**LOC100276369 – Aspartate aminotransferase in Zea mays**

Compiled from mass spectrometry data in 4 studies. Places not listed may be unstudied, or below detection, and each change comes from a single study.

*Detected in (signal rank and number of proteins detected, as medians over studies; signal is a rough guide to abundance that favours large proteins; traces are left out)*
- leaf	no. 600 of 1500 (1 study)
- root	no. 920 of 1700 (4 studies, 340 to 1700)

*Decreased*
- PEG osmotic stress vs control in sensitive line — leaves of popcorn maize seedlings of the osmotic-sensitive inbred line 1877-3 — 1.6× (n=3)
- low nitrogen (10% N) vs high nitrogen (100% N) — roots of popcorn inbred line P2 (high nitrogen use efficiency) at V6 stage — 5.1× (n=3)